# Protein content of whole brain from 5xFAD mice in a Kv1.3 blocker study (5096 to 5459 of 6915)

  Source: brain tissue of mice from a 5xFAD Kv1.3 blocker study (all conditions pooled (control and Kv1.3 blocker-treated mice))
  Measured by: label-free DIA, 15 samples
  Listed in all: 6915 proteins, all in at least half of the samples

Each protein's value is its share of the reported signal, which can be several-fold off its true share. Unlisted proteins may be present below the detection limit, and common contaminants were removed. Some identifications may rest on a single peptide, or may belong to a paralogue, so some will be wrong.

| gene | protein name | abundance (ppm) |
| --- | --- | --- |
| Gfra1 | GDNF family receptor alpha-1 | 5 |
| Pom121 | Nuclear envelope pore membrane protein POM 121 | 5 |
| Minpp1 | Multiple inositol polyphosphate phosphatase 1 | 5 |
| Pcsk1 | Neuroendocrine convertase 1 | 5 |
| Pdzd11 | PDZ domain-containing protein 11 | 5 |
| Mtrex | Exosome RNA helicase MTR4 | 5 |
| Rapgefl1 | Rap guanine nucleotide exchange factor-like 1 | 4.9 |
| Raf1 | RAF proto-oncogene serine/threonine-protein kinase | 4.9 |
| Larp4b | La-related protein 4B | 4.9 |
| Lrrc8b | Volume-regulated anion channel subunit LRRC8B | 4.9 |
| Slain2 | SLAIN motif-containing protein 2 | 4.9 |
| Cers2 | Ceramide synthase 2 | 4.9 |
| Il6st | Interleukin-6 receptor subunit beta | 4.9 |
| Creg1 | Protein CREG1 | 4.9 |
| Adam17 | Disintegrin and metalloproteinase domain-containing protein 17 | 4.9 |
| Ephb3 | Ephrin type-B receptor 3 | 4.9 |
| Slu7 | Pre-mRNA-splicing factor SLU7 | 4.9 |
| Tspan6 | Tetraspanin-6 | 4.9 |
| Elovl4 | Very long chain fatty acid elongase 4 | 4.9 |
| Galnt16 | Polypeptide N-acetylgalactosaminyltransferase 16 | 4.9 |
| Cpeb4 | Cytoplasmic polyadenylation element-binding protein 4 | 4.9 |
| Sec23b | Protein transport protein Sec23B | 4.9 |
| Mmgt1 | ER membrane protein complex subunit 5 | 4.9 |
| Myo9a | Unconventional myosin-IXa | 4.9 |
| Tmem223 | Transmembrane protein 223 | 4.9 |
| Cav2 | Caveolin-2 | 4.9 |
| Ephb1 | Ephrin type-B receptor 1 | 4.9 |
| Eogt | EGF domain-specific O-linked N-acetylglucosamine transferase | 4.9 |
| Synm | Synemin | 4.8 |
| Arid1a | AT-rich interactive domain-containing protein 1A | 4.8 |
| Wdr81 | WD repeat-containing protein 81 | 4.8 |
| Garnl3 | GTPase-activating Rap/Ran-GAP domain-like protein 3 | 4.8 |
| Creb1 | Cyclic AMP-responsive element-binding protein 1 | 4.8 |
| Slc18a2 | Synaptic vesicular amine transporter | 4.8 |
| Prss55 | Serine protease 55 | 4.8 |
| Thoc1 | THO complex subunit 1 | 4.8 |
| Pusl1 | tRNA pseudouridine synthase-like 1 | 4.8 |
| Spry2 | Protein sprouty homolog 2 | 4.8 |
| Slc29a1 | Equilibrative nucleoside transporter 1 | 4.8 |
| Ppp3cc | Serine/threonine-protein phosphatase 2B catalytic subunit gamma isoform | 4.8 |
| Rtf1 | RNA polymerase-associated protein RTF1 homolog | 4.8 |
| Tex2 | Testis-expressed protein 2 | 4.8 |
| Eps8l2 | Epidermal growth factor receptor kinase substrate 8-like protein 2 | 4.8 |
| Kiaa0319l | Dyslexia-associated protein KIAA0319-like protein | 4.8 |
| Eif4e2 | Eukaryotic translation initiation factor 4E type 2 | 4.8 |
| Prpf38a | Pre-mRNA-splicing factor 38A | 4.8 |
| Hexim1 | Protein HEXIM1 | 4.8 |
| Rab28 | Ras-related protein Rab-28 | 4.8 |
| G6pc3 | Glucose-6-phosphatase 3 | 4.8 |
| Myl9 | Myosin regulatory light polypeptide 9 | 4.8 |
| Edc3 | Enhancer of mRNA-decapping protein 3 | 4.8 |
| Spg21 | Maspardin | 4.8 |
| Abhd17c | Alpha/beta hydrolase domain-containing protein 17C | 4.8 |
| Spo16 | Protein SPO16 homolog | 4.8 |
| Cdc40 | Pre-mRNA-processing factor 17 | 4.7 |
| Ppp1r14c | Protein phosphatase 1 regulatory subunit 14C | 4.7 |
| Nfyb | Nuclear transcription factor Y subunit beta | 4.7 |
| Scpep1 | Retinoid-inducible serine carboxypeptidase | 4.7 |
| Gab2 | GRB2-associated-binding protein 2 | 4.7 |
| Ubr2 | E3 ubiquitin-protein ligase UBR2 | 4.7 |
| Bmpr1a | Bone morphogenetic protein receptor type-1A | 4.7 |
| Dpys | Dihydropyrimidinase | 4.7 |
| Pno1 | RNA-binding protein PNO1 | 4.7 |
| Cracd | Capping protein-inhibiting regulator of actin dynamics | 4.7 |
| Hirip3 | HIRA-interacting protein 3 | 4.7 |
| Cmc1 | COX assembly mitochondrial protein homolog | 4.7 |
| Smad3 | Mothers against decapentaplegic homolog 3 | 4.7 |
| Specc1l | Cytospin-A | 4.7 |
| Frmd4a | FERM domain-containing protein 4A | 4.7 |
| Mepce | 7SK snRNA methylphosphate capping enzyme | 4.7 |
| Tnfaip8l3 | Tumor necrosis factor alpha-induced protein 8-like protein 3 | 4.7 |
| Nkiras2 | NF-kappa-B inhibitor-interacting Ras-like protein 2 | 4.7 |
| Slc6a15 | Sodium-dependent neutral amino acid transporter B(0)AT2 | 4.7 |
| Efna5 | Ephrin-A5 | 4.7 |
| Dyrk1a | Dual specificity tyrosine-phosphorylation-regulated kinase 1A | 4.6 |
| Zc3h18 | Zinc finger CCCH domain-containing protein 18 | 4.6 |
| Grm4 | Metabotropic glutamate receptor 4 | 4.6 |
| Kbtbd4 | Kelch repeat and BTB domain-containing protein 4 | 4.6 |
| Telo2 | Telomere length regulation protein TEL2 homolog | 4.6 |
| Tapbpl | Tapasin-related protein | 4.6 |
| Tmem94 | Transmembrane protein 94 | 4.6 |
| Scrn2 | Secernin-2 | 4.6 |
| Npy1r | Neuropeptide Y receptor type 1 | 4.6 |
| Hk2 | Hexokinase-2 | 4.6 |
| Tnrc6b | Trinucleotide repeat-containing gene 6B protein | 4.5 |
| Gprasp1 | G-protein coupled receptor-associated sorting protein 1 | 4.5 |
| Pxk | PX domain-containing protein kinase-like protein | 4.5 |
| Abca3 | Phospholipid-transporting ATPase ABCA3 | 4.5 |
| Nxph1 | Neurexophilin-1 | 4.5 |
| Thoc2 | THO complex subunit 2 | 4.5 |
| Nup43 | Nucleoporin Nup43 | 4.5 |
| Mpv17 | Mitochondrial inner membrane protein Mpv17 | 4.5 |
| Las1l | Ribosomal biogenesis protein LAS1L | 4.5 |
| Mapk14 | Mitogen-activated protein kinase 14 | 4.5 |
| Lsm14a | Protein LSM14 homolog A | 4.5 |
| Noct | Nocturnin | 4.5 |
| Taok3 | Serine/threonine-protein kinase TAO3 | 4.5 |
| Mrps28 | Small ribosomal subunit protein bS1m | 4.5 |
| Fkbp9 | Peptidyl-prolyl cis-trans isomerase FKBP9 | 4.5 |
| Ttc5 | Tetratricopeptide repeat protein 5 | 4.5 |
| Mon1b | Vacuolar fusion protein MON1 homolog B | 4.5 |
| Lingo2 | Leucine-rich repeat and immunoglobulin-like domain-containing nogo receptor-interacting protein 2 | 4.5 |
| Wwp1 | NEDD4-like E3 ubiquitin-protein ligase WWP1 | 4.5 |
| Tbc1d1 | TBC1 domain family member 1 | 4.5 |
| Aifm2 | Ferroptosis suppressor protein 1 | 4.5 |
| Cdk16 | Cyclin-dependent kinase 16 | 4.5 |
| Plxdc1 | Plexin domain-containing protein 1 | 4.5 |
| Lpar1 | Lysophosphatidic acid receptor 1 | 4.5 |
| Lrch3 | DISP complex protein LRCH3 | 4.5 |
| Gbp2 | Guanylate-binding protein 2 | 4.5 |
| Entpd6 | Ectonucleoside triphosphate diphosphohydrolase 6 | 4.4 |
| Anapc7 | Anaphase-promoting complex subunit 7 | 4.4 |
| Alg1 | Chitobiosyldiphosphodolichol beta-mannosyltransferase | 4.4 |
| Gabrd | Gamma-aminobutyric acid receptor subunit delta | 4.4 |
| Rad21 | Double-strand-break repair protein rad21 homolog | 4.4 |
| Gca | Grancalcin | 4.4 |
| Sympk | Symplekin | 4.4 |
| Yy1 | Transcriptional repressor protein YY1 | 4.4 |
| Aif1l | Allograft inflammatory factor 1-like | 4.4 |
| Lgals3 | Galectin-3 | 4.4 |
| Stxbp2 | Syntaxin-binding protein 2 | 4.4 |
| Rbm12b2 | RNA-binding protein 12B-B | 4.4 |
| Tmem9 | Proton-transporting V-type ATPase complex assembly regulator TMEM9 | 4.4 |
| Speg | Striated muscle-specific serine/threonine-protein kinase | 4.4 |
| Klhl11 | Kelch-like protein 11 | 4.4 |
| Thg1l | Probable tRNA(His) guanylyltransferase | 4.4 |
| Neu4 | Sialidase-4 | 4.4 |
| Triobp | TRIO and F-actin-binding protein | 4.4 |
| Raver1 | Ribonucleoprotein PTB-binding 1 | 4.4 |
| Acbd5 | Acyl-CoA-binding domain-containing protein 5 | 4.4 |
| Gpc6 | Glypican-6 | 4.4 |
| Adgrg1 | Adhesion G-protein coupled receptor G1 | 4.4 |
| Tgfb1i1 | Transforming growth factor beta-1-induced transcript 1 protein | 4.3 |
| Wipi1 | WD repeat domain phosphoinositide-interacting protein 1 | 4.3 |
| Fgfr1 | Fibroblast growth factor receptor 1 | 4.3 |
| Slc25a16 | Solute carrier family 25 member 16 | 4.3 |
| Matn4 | Matrilin-4 | 4.3 |
| Ca10 | Carbonic anhydrase-related protein 10 | 4.3 |
| Micall1 | MICAL-like protein 1 | 4.3 |
| Uqcc6 | Ubiquinol-cytochrome c reductase complex assembly factor 6 | 4.3 |
| Tdrd3 | Tudor domain-containing protein 3 | 4.3 |
| Nr3c1 | Glucocorticoid receptor | 4.3 |
| Dennd4b | DENN domain-containing protein 4B | 4.3 |
| Map3k10 | Mitogen-activated protein kinase kinase kinase 10 | 4.3 |
| Smim20 | Small integral membrane protein 20 | 4.3 |
| Polr1c | DNA-directed RNA polymerases I and III subunit RPAC1 | 4.3 |
| Dnajc24 | DnaJ homolog subfamily C member 24 | 4.3 |
| Vcpkmt | Protein N-lysine methyltransferase METTL21D | 4.3 |
| Srpk1 | SRSF protein kinase 1 | 4.3 |
| Kctd5 | BTB/POZ domain-containing protein KCTD5 | 4.3 |
| Tmem178a | Transmembrane protein 178A | 4.3 |
| Prmt9 | Protein arginine N-methyltransferase 9 | 4.3 |
| Ikbkg | NF-kappa-B essential modulator | 4.2 |
| Stmn4 | Stathmin-4 | 4.2 |
| Qrich1 | Transcriptional regulator QRICH1 | 4.2 |
| Wdr18 | WD repeat-containing protein 18 | 4.2 |
| Creg2 | Protein CREG2 | 4.2 |
| Asphd1 | Aspartate beta-hydroxylase domain-containing protein 1 | 4.2 |
| Zfyve19 | Abscission/NoCut checkpoint regulator | 4.2 |
| Arln | Sarcoplasmic/endoplasmic reticulum calcium ATPase regulator ARLN | 4.2 |
| Smpd4 | Sphingomyelin phosphodiesterase 4 | 4.2 |
| Rfk | Riboflavin kinase | 4.2 |
| Ppp4r2 | Serine/threonine-protein phosphatase 4 regulatory subunit 2 | 4.2 |
| Psmb9 |  | 4.2 |
| Aldh1a2 | Retinal dehydrogenase 2 | 4.2 |
| Mtcl1 | Microtubule cross-linking factor 1 | 4.2 |
| Cog3 | Conserved oligomeric Golgi complex subunit 3 | 4.2 |
| Upp1 | Uridine phosphorylase 1 | 4.2 |
| Krit1 | Krev interaction trapped protein 1 | 4.2 |
| Lama4 | Laminin subunit alpha-4 | 4.2 |
| Slc25a40 | Mitochondrial glutathione transporter SLC25A40 | 4.2 |
| Elp6 | Elongator complex protein 6 | 4.2 |
| Nfix | Nuclear factor 1 X-type | 4.2 |
| Amfr | E3 ubiquitin-protein ligase AMFR | 4.2 |
| Eepd1 | Endonuclease/exonuclease/phosphatase family domain-containing protein 1 | 4.1 |
| Cacnb2 | Voltage-dependent L-type calcium channel subunit beta-2 | 4.1 |
| Epha5 | Ephrin type-A receptor 5 | 4.1 |
| Mturn | Maturin | 4.1 |
| F11r | Junctional adhesion molecule A | 4.1 |
| Map3k7 | Mitogen-activated protein kinase kinase kinase 7 | 4.1 |
| Pex1 | Peroxisomal ATPase PEX1 | 4.1 |
| Ints12 | Integrator complex subunit 12 | 4.1 |
| Klrg2 | Killer cell lectin-like receptor subfamily G member 2 | 4.1 |
| Uqcc4 | Ubiquinol-cytochrome c reductase complex assembly factor 4 | 4.1 |
| Klhl9 | Kelch-like protein 9 | 4.1 |
| Igfbp6 | Insulin-like growth factor-binding protein 6 | 4.1 |
| Bbs9 | Protein PTHB1 | 4.1 |
| Parm1 | Prostate androgen-regulated mucin-like protein 1 homolog | 4.1 |
| Nup88 | Nuclear pore complex protein Nup88 | 4.1 |
| Tmem179 | Transmembrane protein 179 | 4.1 |
| Zc3h14 | Zinc finger CCCH domain-containing protein 14 | 4.1 |
| Rnf20 | E3 ubiquitin-protein ligase BRE1A | 4.1 |
| Myo16 | Unconventional myosin-XVI | 4.1 |
| Sst | Somatostatin | 4.1 |
| Sipa1l2 | Signal-induced proliferation-associated 1-like protein 2 | 4.1 |
| Kyat1 | Kynurenine--oxoglutarate transaminase 1 | 4 |
| Kcnq3 | Potassium voltage-gated channel subfamily KQT member 3 | 4 |
| Fcho2 | F-BAR domain only protein 2 | 4 |
| Ppp4r3a | Serine/threonine-protein phosphatase 4 regulatory subunit 3A | 4 |
| Tmem165 | Putative divalent cation/proton antiporter TMEM165 | 4 |
| Xpo6 | Exportin-6 | 4 |
| Sesn3 | Sestrin-3 | 4 |
| Sytl2 | Synaptotagmin-like protein 2 | 4 |
| Gan | Gigaxonin | 4 |
| Ppcdc | Phosphopantothenoylcysteine decarboxylase | 4 |
| Irs2 | Insulin receptor substrate 2 | 4 |
| Igfbp4 | Insulin-like growth factor-binding protein 4 | 4 |
| Ptp4a3 | Protein tyrosine phosphatase type IVA 3 | 4 |
| Smpd2 | Sphingomyelin phosphodiesterase 2 | 4 |
| Hpx | Hemopexin | 4 |
| Dpcd | Protein DPCD | 4 |
| Egr3 | Early growth response protein 3 | 4 |
| Kcnip3 |  | 4 |
| Islr | Immunoglobulin superfamily containing leucine-rich repeat protein | 4 |
| Cwf19l1 | CWF19-like protein 1 | 4 |
| Ano3 | Anoctamin-3 | 4 |
| Sowahb | Ankyrin repeat domain-containing protein SOWAHB | 4 |
| Lrrfip1 | Leucine-rich repeat flightless-interacting protein 1 | 4 |
| Otub2 | Ubiquitin thioesterase OTUB2 | 4 |
| Dynlt1 | Dynein light chain Tctex-type 1 | 4 |
| Gal3st3 | Galactose-3-O-sulfotransferase 3 | 3.9 |
| Dnajc9 | DnaJ homolog subfamily C member 9 | 3.9 |
| Tmem151a | Transmembrane protein 151A | 3.9 |
| Tmem186 | Transmembrane protein 186 | 3.9 |
| Marchf8 | E3 ubiquitin-protein ligase MARCHF8 | 3.9 |
| Rpap1 | RNA polymerase II-associated protein 1 | 3.9 |
| Wdr33 | pre-mRNA 3' end processing protein WDR33 | 3.9 |
| Dhrs13 | Dehydrogenase/reductase SDR family member 13 | 3.9 |
| Hdac5 | Histone deacetylase 5 | 3.9 |
| Zhx1 | Zinc fingers and homeoboxes protein 1 | 3.9 |
| Sharpin | Sharpin | 3.9 |
| Tmem214 | Transmembrane protein 214 | 3.9 |
| Ripor2 | Rho family-interacting cell polarization regulator 2 | 3.9 |
| Trim33 | E3 ubiquitin-protein ligase TRIM33 | 3.9 |
| Tut4 | Terminal uridylyltransferase 4 | 3.9 |
| Panx1 | Pannexin-1 | 3.9 |
| Pum2 | Pumilio homolog 2 | 3.9 |
| Psmb10 | Proteasome subunit beta type-10 | 3.9 |
| Sgsm3 | Small G protein signaling modulator 3 | 3.9 |
| Atraid | All-trans retinoic acid-induced differentiation factor | 3.9 |
| Bdnf | Neurotrophic factor BDNF precursor form | 3.9 |
| Ahsa2 | Activator of 90 kDa heat shock protein ATPase homolog 2 | 3.9 |
| Rnf114 | E3 ubiquitin-protein ligase RNF114 | 3.9 |
| Tnfrsf21 | Tumor necrosis factor receptor superfamily member 21 | 3.9 |
| Amz2 | Archaemetzincin-2 | 3.9 |
| Serpinb8 | Serpin B8 | 3.9 |
| Smpdl3a | Cyclic GMP-AMP phosphodiesterase SMPDL3A | 3.9 |
| Trip13 | Pachytene checkpoint protein 2 homolog | 3.9 |
| Astn2 | Astrotactin-2 | 3.9 |
| Gtf2b | Transcription initiation factor IIB | 3.9 |
| Paf1 | RNA polymerase II-associated factor 1 homolog | 3.9 |
| Rcan2 | Calcipressin-2 | 3.9 |
| Moxd1 | DBH-like monooxygenase protein 1 | 3.9 |
| Bcl11a | BCL11 transcription factor A | 3.9 |
| Tprkb | EKC/KEOPS complex subunit Tprkb | 3.9 |
| Polg2 | DNA polymerase subunit gamma-2 | 3.8 |
| Tm7sf2 | Delta(14)-sterol reductase TM7SF2 | 3.8 |
| Ppp1r18 | Phostensin | 3.8 |
| Adam9 | Disintegrin and metalloproteinase domain-containing protein 9 | 3.8 |
| Ttc7a | Tetratricopeptide repeat protein 7A | 3.8 |
| Otud4 | OTU domain-containing protein 4 | 3.8 |
| Frmpd4 | FERM and PDZ domain-containing protein 4 | 3.8 |
| Otud7b | OTU domain-containing protein 7B | 3.8 |
| Rbm4 | RNA-binding protein 4 | 3.8 |
| Cwc15 | Spliceosome-associated protein CWC15 homolog | 3.8 |
| Ccdc91 | Coiled-coil domain-containing protein 91 | 3.8 |
| Scg5 | Neuroendocrine protein 7B2 | 3.8 |
| Mctp1 | Multiple C2 and transmembrane domain-containing protein 1 | 3.8 |
| Cdh6 | Cadherin-6 | 3.8 |
| Nexn | Nexilin | 3.8 |
| Crtc2 | CREB-regulated transcription coactivator 2 | 3.8 |
| Champ1 | Chromosome alignment-maintaining phosphoprotein 1 | 3.8 |
| Mettl13 | eEF1A lysine and N-terminal methyltransferase | 3.8 |
| Ctsc | Dipeptidyl peptidase 1 | 3.8 |
| Dpf1 | Zinc finger protein neuro-d4 | 3.8 |
| Ctcf | Transcriptional repressor CTCF | 3.8 |
| Nova1 | RNA-binding protein Nova-1 | 3.8 |
| Asah2 | Neutral ceramidase | 3.8 |
| Trmt61a | tRNA (adenine(58)-N(1))-methyltransferase catalytic subunit TRMT61A | 3.8 |
| Mavs | Mitochondrial antiviral-signaling protein | 3.8 |
| Pcbp4 | Poly(rC)-binding protein 4 | 3.8 |
| Cyb5r4 | Cytochrome b5 reductase 4 | 3.8 |
| Sap30bp | SAP30-binding protein | 3.8 |
| Cog4 | Conserved oligomeric Golgi complex subunit 4 | 3.8 |
| Kif21b | Kinesin-like protein KIF21B | 3.8 |
| Fam20b | Glycosaminoglycan xylosylkinase | 3.8 |
| Eaf2 | ELL-associated factor 2 | 3.8 |
| Miga2 | Mitoguardin 2 | 3.7 |
| Txndc15 | Thioredoxin domain-containing protein 15 | 3.7 |
| Focad | Focadhesin | 3.7 |
| Uevld | Ubiquitin-conjugating enzyme E2 variant 3 | 3.7 |
| Ddx24 | ATP-dependent RNA helicase DDX24 | 3.7 |
| Pcyt1b | Choline-phosphate cytidylyltransferase B | 3.7 |
| Rwdd4 | RWD domain-containing protein 4 | 3.7 |
| Ireb2 | Iron-responsive element-binding protein 2 | 3.7 |
| Cpsf3 | Cleavage and polyadenylation specificity factor subunit 3 | 3.7 |
| Dusp28 | Dual specificity phosphatase 28 | 3.7 |
| Arhgef6 | Rho guanine nucleotide exchange factor 6 | 3.7 |
| Acad11 | Acyl-CoA dehydrogenase family member 11 | 3.7 |
| Fbxw5 | F-box/WD repeat-containing protein 5 | 3.7 |
| Clstn2 | Calsyntenin-2 | 3.7 |
| Ttc33 | Tetratricopeptide repeat protein 33 | 3.7 |
| Peg3 | Paternally-expressed gene 3 protein | 3.7 |
| Rabep2 | Rab GTPase-binding effector protein 2 | 3.7 |
| Ifi35 | Interferon-induced 35 kDa protein homolog | 3.7 |
| Tfip11 | Tuftelin-interacting protein 11 | 3.7 |
| Mtrfr | Mitochondrial translation release factor in rescue | 3.7 |
| Cpsf2 | Cleavage and polyadenylation specificity factor subunit 2 | 3.7 |
| Egfr | Epidermal growth factor receptor | 3.7 |
| Acad10 | Acyl-CoA dehydrogenase family member 10 | 3.7 |
| Dph7 | Diphthine methyltransferase | 3.7 |
| Bgn | Biglycan | 3.7 |
| Pih1d1 | PIH1 domain-containing protein 1 | 3.7 |
| Parvg | Gamma-parvin | 3.7 |
| Vps37a | Vacuolar protein sorting-associated protein 37A | 3.7 |
| Soat1 | Sterol O-acyltransferase 1 | 3.7 |
| Bok | Bcl-2-related ovarian killer protein | 3.7 |
| Atg4c | Cysteine protease ATG4C | 3.7 |
| Zmat4 | Zinc finger matrin-type protein 4 | 3.7 |
| Clec2l | C-type lectin domain family 2 member L | 3.7 |
| Gstt3 | Glutathione S-transferase theta-3 | 3.6 |
| Cwc27 | Spliceosome-associated protein CWC27 homolog | 3.6 |
| Fam221a | Protein FAM221A | 3.6 |
| Nckap1l | Nck-associated protein 1-like | 3.6 |
| Ceacam10 | Cell adhesion molecule CEACAM10 | 3.6 |
| Nub1 | NEDD8 ultimate buster 1 | 3.6 |
| Adcy8 | Adenylate cyclase type 8 | 3.6 |
| Ogfrl1 | Opioid growth factor receptor-like protein 1 | 3.6 |
| Cnnm3 | Metal transporter CNNM3 | 3.6 |
| Cth | Cystathionine gamma-lyase | 3.6 |
| Kat7 | Histone acetyltransferase KAT7 | 3.6 |
| Abca9 | ATP-binding cassette sub-family A member 9 | 3.6 |
| Cptp | Ceramide-1-phosphate transfer protein | 3.6 |
| Mical1 | [F-actin]-monooxygenase MICAL1 | 3.6 |
| Atp6v0a2 | V-type proton ATPase 116 kDa subunit a 2 | 3.6 |
| Sipa1l3 | Signal-induced proliferation-associated 1-like protein 3 | 3.6 |
| Wsb2 | WD repeat and SOCS box-containing protein 2 | 3.6 |
| Rps19bp1 | Active regulator of SIRT1 | 3.6 |
| Map4k2 | Mitogen-activated protein kinase kinase kinase kinase 2 | 3.6 |
| Gtf2a1 | Transcription initiation factor IIA subunit 1 | 3.6 |
| Mkln1 | Muskelin | 3.6 |
| Arhgef1 | Rho guanine nucleotide exchange factor 1 | 3.6 |
| Cnot10 | CCR4-NOT transcription complex subunit 10 | 3.6 |
| Tm2d3 | TM2 domain-containing protein 3 | 3.6 |
| Mrpl23 | Large ribosomal subunit protein uL23m | 3.6 |
| Psd2 | PH and SEC7 domain-containing protein 2 | 3.6 |
| Lpcat3 | Lysophospholipid acyltransferase 5 | 3.6 |
| Nup107 | Nuclear pore complex protein Nup107 | 3.6 |
| Rint1 | RAD50-interacting protein 1 | 3.6 |
| Cttnbp2nl | CTTNBP2 N-terminal-like protein | 3.6 |
| Kcnh1 | Voltage-gated delayed rectifier potassium channel KCNH1 | 3.5 |
| Tenm3 | Teneurin-3 | 3.5 |
| Senp8 | Sentrin-specific protease 8 | 3.5 |
| Arhgef40 | Rho guanine nucleotide exchange factor 40 | 3.5 |
| Chrm3 | Muscarinic acetylcholine receptor M3 | 3.5 |
| Unc5d | Netrin receptor UNC5D | 3.5 |
| Nyap1 | Neuronal tyrosine-phosphorylated phosphoinositide-3-kinase adapter 1 | 3.5 |
| Trmu | Mitochondrial tRNA-specific 2-thiouridylase 1 | 3.5 |
| Large1 | Xylosyl- and glucuronyltransferase LARGE1 | 3.5 |
| Usp13 | Ubiquitin carboxyl-terminal hydrolase 13 | 3.5 |
| Zdhhc9 | Palmitoyltransferase ZDHHC9 | 3.5 |
| Tmem41a | Transmembrane protein 41A | 3.5 |
| Prpf3 | U4/U6 small nuclear ribonucleoprotein Prp3 | 3.5 |
| Urgcp | Up-regulator of cell proliferation | 3.5 |